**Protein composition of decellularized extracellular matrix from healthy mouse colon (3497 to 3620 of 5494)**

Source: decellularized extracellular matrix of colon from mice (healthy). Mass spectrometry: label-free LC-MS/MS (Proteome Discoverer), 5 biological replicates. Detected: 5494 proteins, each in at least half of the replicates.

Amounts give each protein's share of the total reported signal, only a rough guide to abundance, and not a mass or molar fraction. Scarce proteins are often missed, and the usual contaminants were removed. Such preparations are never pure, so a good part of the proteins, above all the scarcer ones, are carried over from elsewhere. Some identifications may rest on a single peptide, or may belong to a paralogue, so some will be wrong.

{"gene_name": "Mrps18b", "accession": "Q99N84", "description": "Small ribosomal subunit protein mS40", "abundance (ppm)": 3, "known_location": "mitochondrion"}
{"gene_name": "H2-Q7", "accession": "P14429", "description": "H-2 class I histocompatibility antigen, Q7 alpha chain", "abundance (ppm)": 3, "known_location": "membrane"}
{"gene_name": "Pycr3", "accession": "Q9DCC4", "description": "Pyrroline-5-carboxylate reductase 3", "abundance (ppm)": 3, "known_location": "cytoplasm"}
{"gene_name": "Dmtn", "accession": "Q9WV69", "description": "Dematin", "abundance (ppm)": 3, "known_location": "cytoplasm and cytosol"}
{"gene_name": "Sart3", "accession": "Q9JLI8", "description": "Spliceosome associated factor 3, U4/U6 recycling protein", "abundance (ppm)": 2.9, "known_location": "nucleus and nucleoplasm"}
{"gene_name": "Gnaz", "accession": "O70443", "description": "Guanine nucleotide-binding protein G(z) subunit alpha", "abundance (ppm)": 2.9, "known_location": "membrane"}
{"gene_name": "Dvl3", "accession": "Q61062", "description": "Segment polarity protein dishevelled homolog DVL-3", "abundance (ppm)": 2.9, "known_location": "cytoplasm"}
{"gene_name": "Derl3", "accession": "Q9D8K3", "description": "Derlin-3", "abundance (ppm)": 2.9, "known_location": "endoplasmic reticulum"}
{"gene_name": "Itsn1", "accession": "Q9Z0R4", "description": "Intersectin-1", "abundance (ppm)": 2.9, "known_location": "endomembrane system and synapse"}
{"gene_name": "Itm2b", "accession": "O89051", "description": "Integral membrane protein 2B", "abundance (ppm)": 2.9, "known_location": "Golgi and cell membrane"}
{"gene_name": "Cys1", "accession": "Q8R4T1", "description": "Cystin-1", "abundance (ppm)": 2.9, "known_location": "cell projection and cilium membrane"}
{"gene_name": "Gna14", "accession": "P30677", "description": "Guanine nucleotide-binding protein subunit alpha-14", "abundance (ppm)": 2.9, "known_location": ""}
{"gene_name": "C8g", "accession": "Q8VCG4", "description": "Complement component C8 gamma chain", "abundance (ppm)": 2.9, "known_location": "secreted and target cell membrane"}
{"gene_name": "Znf354c", "accession": "Q571J5", "description": "Zinc finger protein 354C", "abundance (ppm)": 2.9, "known_location": "nucleus and cytoplasm"}
{"gene_name": "Cstf2t", "accession": "Q8C7E9", "description": "Cleavage stimulation factor subunit 2 tau variant", "abundance (ppm)": 2.9, "known_location": "nucleus"}
{"gene_name": "Cytip", "accession": "Q91VY6", "description": "Cytohesin-interacting protein", "abundance (ppm)": 2.9, "known_location": "cytoplasm and early endosome"}
{"gene_name": "Yars1", "accession": "Q91WQ3", "description": "Tyrosine--tRNA ligase, cytoplasmic", "abundance (ppm)": 2.9, "known_location": "cytoplasm and nucleus"}
{"gene_name": "Bmper", "accession": "Q8CJ69", "description": "BMP-binding endothelial regulator protein", "abundance (ppm)": 2.9, "known_location": "secreted"}
{"gene_name": "Lpar1", "accession": "P61793", "description": "Lysophosphatidic acid receptor 1", "abundance (ppm)": 2.9, "known_location": "cell surface and cell membrane"}
{"gene_name": "Arhgap42", "accession": "B2RQE8", "description": "Rho GTPase-activating protein 42", "abundance (ppm)": 2.9, "known_location": ""}
{"gene_name": "Rbm15b", "accession": "Q6PHZ5", "description": "Putative RNA-binding protein 15B", "abundance (ppm)": 2.9, "known_location": "nucleus and nucleoplasm"}
{"gene_name": "Hoxc13", "accession": "P50207", "description": "Homeobox protein Hox-C13", "abundance (ppm)": 2.9, "known_location": "nucleus"}
{"gene_name": "Spcs1", "accession": "Q9D958", "description": "Signal peptidase complex subunit 1", "abundance (ppm)": 2.9, "known_location": "endoplasmic reticulum"}
{"gene_name": "Ccdc22", "accession": "Q9JIG7", "description": "Coiled-coil domain-containing protein 22", "abundance (ppm)": 2.9, "known_location": "endosome and cytoplasm"}
{"gene_name": "Prxl2b", "accession": "Q9DB60", "description": "Prostamide/prostaglandin F synthase", "abundance (ppm)": 2.9, "known_location": "cytoplasm and cytosol"}
{"gene_name": "Cnot8", "accession": "Q9D8X5", "description": "CCR4-NOT transcription complex subunit 8", "abundance (ppm)": 2.9, "known_location": "cytoplasm and nucleus"}
{"gene_name": "Lrrc49", "accession": "Q91YK0", "description": "Leucine-rich repeat-containing protein 49", "abundance (ppm)": 2.9, "known_location": "cytoplasm and cytoskeleton"}
{"gene_name": "Rhoh", "accession": "Q9D3G9", "description": "Rho-related GTP-binding protein RhoH", "abundance (ppm)": 2.9, "known_location": "cytoplasm and cell membrane"}
{"gene_name": "Ints10", "accession": "Q8K2A7", "description": "Integrator complex subunit 10", "abundance (ppm)": 2.9, "known_location": "nucleus"}
{"gene_name": "Cfi", "accession": "Q61129", "description": "Complement factor I", "abundance (ppm)": 2.9, "known_location": "secreted and extracellular space"}
{"gene_name": "Bax", "accession": "Q07813", "description": "Apoptosis regulator BAX", "abundance (ppm)": 2.9, "known_location": "mitochondrion and cytoplasm"}
{"gene_name": "Srbd1", "accession": "Q497V5", "description": "S1 RNA-binding domain-containing protein 1", "abundance (ppm)": 2.9, "known_location": ""}
{"gene_name": "Rbm12", "accession": "Q8R4X3", "description": "RNA-binding protein 12", "abundance (ppm)": 2.9, "known_location": "nucleus"}
{"gene_name": "Arhgef5", "accession": "E9Q7D5", "description": "Rho guanine nucleotide exchange factor 5", "abundance (ppm)": 2.9, "known_location": "nucleus and cytoplasm"}
{"gene_name": "Pde3a", "accession": "Q9Z0X4", "description": "cGMP-inhibited 3',5'-cyclic phosphodiesterase 3A", "abundance (ppm)": 2.9, "known_location": "membrane and cytoplasm"}
{"gene_name": "Phf1", "accession": "Q9Z1B8", "description": "PHD finger protein 1", "abundance (ppm)": 2.9, "known_location": "nucleus and cytoplasm"}
{"gene_name": "Angel2", "accession": "Q8K1C0", "description": "Protein angel homolog 2", "abundance (ppm)": 2.9, "known_location": ""}
{"gene_name": "Hnrnpab", "accession": "Q99020", "description": "Heterogeneous nuclear ribonucleoprotein A/B", "abundance (ppm)": 2.9, "known_location": "nucleus and cytoplasm"}
{"gene_name": "Exoc6", "accession": "Q8R313", "description": "Exocyst complex component 6", "abundance (ppm)": 2.8, "known_location": "cytoplasm and perinuclear region"}
{"gene_name": "Ppil1", "accession": "Q9D0W5", "description": "Peptidyl-prolyl cis-trans isomerase-like 1", "abundance (ppm)": 2.8, "known_location": "nucleus"}
{"gene_name": "Csf1r", "accession": "P09581", "description": "Macrophage colony-stimulating factor 1 receptor", "abundance (ppm)": 2.8, "known_location": "cell membrane"}
{"gene_name": "Tmed9", "accession": "Q99KF1", "description": "Transmembrane emp24 domain-containing protein 9", "abundance (ppm)": 2.8, "known_location": "endoplasmic reticulum and Golgi"}
{"gene_name": "Lipe", "accession": "P54310", "description": "Hormone-sensitive lipase", "abundance (ppm)": 2.8, "known_location": "cell membrane and membrane"}
{"gene_name": "Mta1", "accession": "Q8K4B0", "description": "Metastasis-associated protein MTA1", "abundance (ppm)": 2.8, "known_location": "nucleus and cytoplasm"}
{"gene_name": "Riok2", "accession": "Q9CQS5", "description": "Serine/threonine-protein kinase RIO2", "abundance (ppm)": 2.8, "known_location": "cytoplasm"}
{"gene_name": "Cdr2l", "accession": "A2A6T1", "description": "Cerebellar degeneration-related protein 2-like", "abundance (ppm)": 2.8, "known_location": ""}
{"gene_name": "Cttnbp2nl", "accession": "Q99LJ0", "description": "CTTNBP2 N-terminal-like protein", "abundance (ppm)": 2.8, "known_location": "cell projection and lamellipodium"}
{"gene_name": "Slc25a13", "accession": "Q9QXX4", "description": "Electrogenic aspartate/glutamate antiporter SLC25A13, mitochondrial", "abundance (ppm)": 2.8, "known_location": "mitochondrion"}
{"gene_name": "Slc25a25", "accession": "A2ASZ8", "description": "Mitochondrial adenyl nucleotide antiporter SLC25A25", "abundance (ppm)": 2.8, "known_location": "mitochondrion"}
{"gene_name": "Rb1cc1", "accession": "Q9ESK9", "description": "RB1-inducible coiled-coil protein 1", "abundance (ppm)": 2.8, "known_location": "nucleus and cytoplasm"}
{"gene_name": "Scara5", "accession": "Q8K299", "description": "Scavenger receptor class A member 5", "abundance (ppm)": 2.8, "known_location": "cell membrane"}
{"gene_name": "Plat", "accession": "P11214", "description": "Tissue-type plasminogen activator", "abundance (ppm)": 2.8, "known_location": "secreted and extracellular space"}
{"gene_name": "Zw10", "accession": "O54692", "description": "Centromere/kinetochore protein zw10 homolog", "abundance (ppm)": 2.8, "known_location": "cytoplasm and endoplasmic reticulum"}
{"gene_name": "Pou2f1", "accession": "P25425", "description": "POU domain, class 2, transcription factor 1", "abundance (ppm)": 2.8, "known_location": "nucleus"}
{"gene_name": "Dbn1", "accession": "Q9QXS6", "description": "Drebrin", "abundance (ppm)": 2.8, "known_location": "cytoplasm and cell projection"}
{"gene_name": "Scaf4", "accession": "Q7TSH6", "description": "SR-related and CTD-associated factor 4", "abundance (ppm)": 2.8, "known_location": "nucleus"}
{"gene_name": "Mroh2b", "accession": "Q7M6Y6", "description": "Maestro heat-like repeat-containing protein family member 2B", "abundance (ppm)": 2.8, "known_location": "cytoplasm and cytoplasmic vesicle"}
{"gene_name": "Dnmt3a", "accession": "O88508", "description": "DNA (cytosine-5)-methyltransferase 3A", "abundance (ppm)": 2.8, "known_location": "nucleus and chromosome"}
{"gene_name": "Nox1", "accession": "Q8CIZ9", "description": "NADPH oxidase 1", "abundance (ppm)": 2.8, "known_location": "cell projection and invadopodium membrane"}
{"gene_name": "Scfd2", "accession": "Q8BTY8", "description": "Sec1 family domain-containing protein 2", "abundance (ppm)": 2.8, "known_location": ""}
{"gene_name": "Irs1", "accession": "P35569", "description": "Insulin receptor substrate 1", "abundance (ppm)": 2.8, "known_location": "cytoplasm and nucleus"}
{"gene_name": "Tfrc", "accession": "Q62351", "description": "Transferrin receptor protein 1", "abundance (ppm)": 2.8, "known_location": "cell membrane and melanosome"}
{"gene_name": "Smn1", "accession": "P97801", "description": "Survival motor neuron protein", "abundance (ppm)": 2.8, "known_location": "nucleus and gem"}
{"gene_name": "Synj1", "accession": "Q8CHC4", "description": "Synaptojanin-1", "abundance (ppm)": 2.8, "known_location": "cytoplasm and perinuclear region"}
{"gene_name": "Ssr3", "accession": "Q9DCF9", "description": "Translocon-associated protein subunit gamma", "abundance (ppm)": 2.8, "known_location": "endoplasmic reticulum"}
{"gene_name": "Rxrb", "accession": "P28704", "description": "Retinoic acid receptor RXR-beta", "abundance (ppm)": 2.8, "known_location": "nucleus and cytoplasm"}
{"gene_name": "Rasa2", "accession": "P58069", "description": "Ras GTPase-activating protein 2", "abundance (ppm)": 2.8, "known_location": "cell membrane"}
{"gene_name": "Pcna", "accession": "P17918", "description": "Proliferating cell nuclear antigen", "abundance (ppm)": 2.8, "known_location": "nucleus"}
{"gene_name": "Rrn3", "accession": "B2RS91", "description": "RNA polymerase I-specific transcription initiation factor RRN3", "abundance (ppm)": 2.8, "known_location": "nucleus and nucleolus"}
{"gene_name": "Airim", "accession": "Q499E6", "description": "AFG2-interacting ribosome maturation factor", "abundance (ppm)": 2.8, "known_location": "nucleus and cytoplasm"}
{"gene_name": "Ctsd", "accession": "P18242", "description": "Cathepsin D", "abundance (ppm)": 2.8, "known_location": "lysosome and melanosome"}
{"gene_name": "Mrps17", "accession": "Q9CQE3", "description": "Small ribosomal subunit protein uS17m", "abundance (ppm)": 2.8, "known_location": "mitochondrion"}
{"gene_name": "Naca", "accession": "P70670", "description": "Nascent polypeptide-associated complex subunit alpha, muscle-specific form", "abundance (ppm)": 2.8, "known_location": "cytoplasm and nucleus"}
{"gene_name": "Ei24", "accession": "Q61070", "description": "Etoposide-induced protein 2.4", "abundance (ppm)": 2.8, "known_location": "nucleus and cytoplasm"}
{"gene_name": "Rbm43", "accession": "Q99J64", "description": "RNA-binding protein 43", "abundance (ppm)": 2.8, "known_location": ""}
{"gene_name": "Ptdss1", "accession": "Q99LH2", "description": "Phosphatidylserine synthase 1", "abundance (ppm)": 2.8, "known_location": "endoplasmic reticulum"}
{"gene_name": "Bacc1", "accession": "Q9DCT6", "description": "BPTF-associated chromatin complex component 1", "abundance (ppm)": 2.8, "known_location": "nucleus"}
{"gene_name": "Zbtb7a", "accession": "O88939", "description": "Zinc finger and BTB domain-containing protein 7A", "abundance (ppm)": 2.8, "known_location": "nucleus"}
{"gene_name": "Ppp1r14a", "accession": "Q91VC7", "description": "Protein phosphatase 1 regulatory subunit 14A", "abundance (ppm)": 2.8, "known_location": "cytoplasm"}
{"gene_name": "Pla2g6", "accession": "P97819", "description": "85/88 kDa calcium-independent phospholipase A2", "abundance (ppm)": 2.7, "known_location": "cytoplasm and cell membrane"}
{"gene_name": "Mmrn1", "accession": "B2RPV6", "description": "Multimerin-1", "abundance (ppm)": 2.7, "known_location": "secreted"}
{"gene_name": "Armc6", "accession": "Q8BNU0", "description": "Armadillo repeat-containing protein 6", "abundance (ppm)": 2.7, "known_location": ""}
{"gene_name": "St7l", "accession": "Q8K4P7", "description": "Suppressor of tumorigenicity 7 protein-like", "abundance (ppm)": 2.7, "known_location": "membrane"}
{"gene_name": "Gnb4", "accession": "P29387", "description": "Guanine nucleotide-binding protein subunit beta-4", "abundance (ppm)": 2.7, "known_location": ""}
{"gene_name": "Mpz", "accession": "P27573", "description": "Myelin protein P0", "abundance (ppm)": 2.7, "known_location": "cell membrane"}
{"gene_name": "Foxp4", "accession": "Q9DBY0", "description": "Forkhead box protein P4", "abundance (ppm)": 2.7, "known_location": "nucleus"}
{"gene_name": "Usp16", "accession": "Q99LG0", "description": "Ubiquitin carboxyl-terminal hydrolase 16", "abundance (ppm)": 2.7, "known_location": "nucleus and cytoplasm"}
{"gene_name": "Naa30", "accession": "Q8CES0", "description": "N-alpha-acetyltransferase 30", "abundance (ppm)": 2.7, "known_location": "cytoplasm and nucleus"}
{"gene_name": "Zbtb11", "accession": "G5E8B9", "description": "Zinc finger and BTB domain-containing protein 11", "abundance (ppm)": 2.7, "known_location": "nucleus and nucleolus"}
{"gene_name": "Rangap1", "accession": "P46061", "description": "Ran GTPase-activating protein 1", "abundance (ppm)": 2.7, "known_location": "cytoplasm and nucleus"}
{"gene_name": "Scarf2", "accession": "P59222", "description": "Scavenger receptor class F member 2", "abundance (ppm)": 2.7, "known_location": "membrane"}
{"gene_name": "Gucy1a1", "accession": "Q9ERL9", "description": "Guanylate cyclase soluble subunit alpha-1", "abundance (ppm)": 2.7, "known_location": "cytoplasm"}
{"gene_name": "Pdia5", "accession": "Q921X9", "description": "Protein disulfide-isomerase A5", "abundance (ppm)": 2.7, "known_location": "endoplasmic reticulum"}
{"gene_name": "Kctd12", "accession": "Q6WVG3", "description": "BTB/POZ domain-containing protein KCTD12", "abundance (ppm)": 2.7, "known_location": "presynaptic cell membrane and postsynaptic cell membrane"}
{"gene_name": "Tdrd7", "accession": "Q8K1H1", "description": "Tudor domain-containing protein 7", "abundance (ppm)": 2.7, "known_location": "cytoplasm"}
{"gene_name": "Scp2", "accession": "P32020", "description": "Sterol carrier protein 2", "abundance (ppm)": 2.7, "known_location": "cytoplasm and peroxisome"}
{"gene_name": "Ccdc3", "accession": "Q9D6Y1", "description": "Coiled-coil domain-containing protein 3", "abundance (ppm)": 2.7, "known_location": "secreted"}
{"gene_name": "Ca4", "accession": "Q64444", "description": "Carbonic anhydrase 4", "abundance (ppm)": 2.7, "known_location": "cell membrane"}
{"gene_name": "Hint2", "accession": "Q9D0S9", "description": "Adenosine 5'-monophosphoramidase HINT2", "abundance (ppm)": 2.7, "known_location": "mitochondrion"}
{"gene_name": "Astn1", "accession": "Q61137", "description": "Astrotactin-1", "abundance (ppm)": 2.7, "known_location": "cell membrane and perikaryon"}
{"gene_name": "Tox4", "accession": "Q8BU11", "description": "TOX high mobility group box family member 4", "abundance (ppm)": 2.7, "known_location": "nucleus and chromosome"}
{"gene_name": "Pgpep1", "accession": "Q9ESW8", "description": "Pyroglutamyl-peptidase 1", "abundance (ppm)": 2.7, "known_location": "cytoplasm"}
{"gene_name": "Msl1", "accession": "Q6PDM1", "description": "Male-specific lethal 1 homolog", "abundance (ppm)": 2.7, "known_location": "nucleus and nucleoplasm"}
{"gene_name": "Satb2", "accession": "Q8VI24", "description": "DNA-binding protein SATB2", "abundance (ppm)": 2.7, "known_location": "nucleus"}
{"gene_name": "Rpl29", "accession": "P47915", "description": "Large ribosomal subunit protein eL29", "abundance (ppm)": 2.7, "known_location": "cytoplasm"}
{"gene_name": "Glt8d1", "accession": "Q6NSU3", "description": "Glycosyltransferase 8 domain-containing protein 1", "abundance (ppm)": 2.7, "known_location": "membrane"}
{"gene_name": "Dcun1d3", "accession": "Q8K0V2", "description": "DCN1-like protein 3", "abundance (ppm)": 2.7, "known_location": "cell membrane and cytoplasm"}
{"gene_name": "Msh3", "accession": "P13705", "description": "DNA mismatch repair protein Msh3", "abundance (ppm)": 2.7, "known_location": ""}
{"gene_name": "Vav3", "accession": "Q9R0C8", "description": "Guanine nucleotide exchange factor VAV3", "abundance (ppm)": 2.7, "known_location": ""}
{"gene_name": "Psme4", "accession": "Q5SSW2", "description": "Proteasome activator complex subunit 4", "abundance (ppm)": 2.7, "known_location": "cytoplasm and cytosol"}
{"gene_name": "Tbxas1", "accession": "P36423", "description": "Thromboxane-A synthase", "abundance (ppm)": 2.7, "known_location": "endoplasmic reticulum"}
{"gene_name": "Col8a1", "accession": "Q00780", "description": "Collagen alpha-1(VIII) chain", "abundance (ppm)": 2.7, "known_location": "secreted and extracellular space"}
{"gene_name": "Rps6kb1", "accession": "Q8BSK8", "description": "Ribosomal protein S6 kinase beta-1", "abundance (ppm)": 2.7, "known_location": "cytoplasm and synapse"}
{"gene_name": "Pigk", "accession": "Q9CXY9", "description": "GPI-anchor transamidase", "abundance (ppm)": 2.7, "known_location": "endoplasmic reticulum"}
{"gene_name": "Piezo1", "accession": "E2JF22", "description": "Piezo-type mechanosensitive ion channel component 1", "abundance (ppm)": 2.7, "known_location": "endoplasmic reticulum and cell membrane"}
{"gene_name": "Grb7", "accession": "Q03160", "description": "Growth factor receptor-bound protein 7", "abundance (ppm)": 2.7, "known_location": "cytoplasm and cell projection"}
{"gene_name": "Pafah1b3", "accession": "Q61205", "description": "Platelet-activating factor acetylhydrolase IB subunit alpha1", "abundance (ppm)": 2.7, "known_location": "cytoplasm"}
{"gene_name": "Iws1", "accession": "Q8C1D8", "description": "Protein IWS1 homolog", "abundance (ppm)": 2.7, "known_location": "nucleus"}
{"gene_name": "Nherf2", "accession": "Q9JHL1", "description": "Na(+)/H(+) exchange regulatory cofactor NHE-RF2", "abundance (ppm)": 2.7, "known_location": "endomembrane system and nucleus"}
{"gene_name": "Plcd1", "accession": "Q8R3B1", "description": "1-phosphatidylinositol 4,5-bisphosphate phosphodiesterase delta-1", "abundance (ppm)": 2.7, "known_location": ""}
{"gene_name": "Usp24", "accession": "B1AY13", "description": "Ubiquitin carboxyl-terminal hydrolase 24", "abundance (ppm)": 2.7, "known_location": ""}
{"gene_name": "Ccdc89", "accession": "Q9DA73", "description": "Coiled-coil domain-containing protein 89", "abundance (ppm)": 2.7, "known_location": "cytoplasm and nucleus"}
{"gene_name": "Plscr1", "accession": "Q9JJ00", "description": "Phospholipid scramblase 1", "abundance (ppm)": 2.7, "known_location": "cell membrane and nucleus"}
{"gene_name": "Hm13", "accession": "Q9D8V0", "description": "Signal peptide peptidase", "abundance (ppm)": 2.7, "known_location": "endoplasmic reticulum and membrane"}